# TIMM29 Translocase of inner mitochondrial membrane 29 in Canis lupus

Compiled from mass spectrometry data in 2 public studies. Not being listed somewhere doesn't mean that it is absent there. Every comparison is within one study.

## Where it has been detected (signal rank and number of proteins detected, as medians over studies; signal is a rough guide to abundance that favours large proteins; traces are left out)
endothelial colony-forming cells  no. 4500 of 7200 (1 study)

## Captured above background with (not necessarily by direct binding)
anti-GFP pull-downs from MDCK-C7 cells expressing tagged human claudins or GFP; claudin 1 pull-down vs GFP alone: 2.1x (n=4)
anti-GFP pull-downs from MDCK-C7 cells expressing tagged human claudins or GFP; claudin 14 pull-down vs GFP alone: 2.3x (n=4)
anti-GFP pull-downs from MDCK-C7 cells expressing tagged human claudins or GFP; claudin 15 pull-down vs GFP alone: quantified only in Claudin 15 (n=4)
anti-GFP pull-downs from MDCK-C7 cells expressing tagged human claudins or GFP; claudin 16 pull-down vs GFP alone: 2.8x (n=3); this study has 4 more such comparisons